## Forskolin-stimulated lipolysis in human TERT-hWA adipocyte spheroids: lipid changes

Spheroids of the immortalised human white adipocyte line TERT-hWA were treated for 3 hours with 1 µM forskolin or with DMSO vehicle. Forskolin activates adenylyl cyclase and raises cAMP, so protein kinase A becomes active and switches on triacylglycerol breakdown by adipocyte lipases, releasing fatty acids and glycerol. Lipids were then extracted and profiled by reversed-phase LC-MS/MS.

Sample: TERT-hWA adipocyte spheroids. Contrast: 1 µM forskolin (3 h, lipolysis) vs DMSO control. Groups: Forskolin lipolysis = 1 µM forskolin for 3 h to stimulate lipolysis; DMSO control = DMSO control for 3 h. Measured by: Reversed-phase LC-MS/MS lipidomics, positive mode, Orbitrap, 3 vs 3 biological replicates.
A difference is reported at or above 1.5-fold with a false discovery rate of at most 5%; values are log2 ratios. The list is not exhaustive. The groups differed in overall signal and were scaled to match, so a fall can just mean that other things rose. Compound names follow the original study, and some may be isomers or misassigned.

Of 158 compounds compared, 4 were higher and 15 lower in “Forskolin lipolysis” than in “DMSO control”.

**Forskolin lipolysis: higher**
molecule	log2 ratio
PC 16:0_20:4	+1.0
PI 16:1_18:1	+0.9
DG 16:1_14:1	+0.8
PC 16:1_16:1	+0.8

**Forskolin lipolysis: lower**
metabolite	log2 ratio
DG 16:0_14:0	-1.3
DG 16:0_16:0	-1.1
TG 16:0_6:0_14:0	-0.9
DG 16:0_18:1	-0.9
TG 4:0_16:0_18:0	-0.9
TG 4:0_12:0_16:1	-0.8
TG 4:0_14:0_16:1	-0.8
TG 4:0_14:0_16:0	-0.8
TG 4:0_14:0_14:0	-0.8
TG 4:0_16:1_16:1	-0.7
TG 16:0_6:0_14:1	-0.7
TG 16:1_6:0_14:2	-0.6
TG 16:0_6:0_16:1	-0.6
TG 16:1_6:0_16:1	-0.6
TG 4:0_14:1_16:1	-0.6

Most of the decreases are in triacylglycerols that carry a butyrate (4:0) or hexanoate (6:0) chain, while the abundant long-chain TGs are not among the changed species. This fits faster hydrolysis of TGs that contain short-chain fatty acids. Several diacylglycerols are also lower, and because total lipid signal was somewhat lower after forskolin, the changes are relative to each sample's overall signal.